## Dgat1 (Diacylglycerol O-acyltransferase 1), Rattus norvegicus

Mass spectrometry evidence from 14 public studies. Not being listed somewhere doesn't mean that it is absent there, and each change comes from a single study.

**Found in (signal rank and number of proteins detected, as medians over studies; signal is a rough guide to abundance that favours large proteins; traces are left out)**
  prostate — #1600 of 3900 (1 study)
  testis — #2500 of 5600 (1 study)
  skeletal muscle — #2100 of 3400 (1 study)
  cultured neuronal cells — #2900 of 6300 (1 study)
  liver — #2500 of 4600 (3 studies, 2300 to 3700)
  submandibular gland — #2800 of 4700 (1 study)
  left ventricle — #3000 of 5400 (1 study)
  heart — #3500 of 6500 (2 studies, 3200 to 3800)
  kidney tubules — #3500 of 5900 (1 study)
  bone marrow mesenchymal stromal cells — #3900 of 7300 (1 study)
  NR8383 cells — #3700 of 6000 (1 study)
  kidney — #3800 of 6200 (2 studies, 2900 to 4700)
  neurointermediate lobe of pituitary — #4400 of 7000 (1 study)
  glomerulus — #4300 of 6200 (1 study)
  INS-1E cells — #6100 of 10000 (1 study)

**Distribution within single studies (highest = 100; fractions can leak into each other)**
  left ventricle 100, right ventricle 34, left atrium 16
  fractions of INS-1E cells: membranes 100, whole 28, nucleus 13

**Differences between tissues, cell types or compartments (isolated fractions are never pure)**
  membrane fraction vs total lysate — Rattus norvegicus INS-1E cells — 3-fold higher (n=3)
  left atrium vs left ventricle — heart tissue of rats — 6.4-fold lower (n=3)